VIT_16s0050g00080 – Remorin in Vitis vinifera

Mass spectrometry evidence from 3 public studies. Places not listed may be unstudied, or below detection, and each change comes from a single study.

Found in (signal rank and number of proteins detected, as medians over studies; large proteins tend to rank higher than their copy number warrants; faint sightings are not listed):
* leaf petiole: rank 37 of 3900 (1 study)
* leaf petiole (Vitis vinifera with Grapevine red blotch virus): rank 55 of 4000 (1 study)
* berry mesocarp: rank 490 of 1400 (1 study)
* leaf (Vitis vinifera with Grapevine red blotch virus): rank 860 of 3000 (1 study)
* leaf: rank 950 of 2900 (1 study)
* berry skin (Vitis vinifera with Vitis berlandieri with Vitis riparia): rank 610 of 1000 (1 study)
* young leaf: rank 1200 of 2400 (1 study)
* young leaf (Vitis vinifera with Grapevine red blotch virus): rank 1600 of 2400 (1 study)

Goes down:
* berry mesocarp of Niagara Rosada grapevine | veraison vs pre-veraison | quantified only in Pre-veraison (n=3)
* berry mesocarp of Niagara Rosada grapevine | post-veraison vs pre-veraison | quantified only in Pre-veraison (n=3)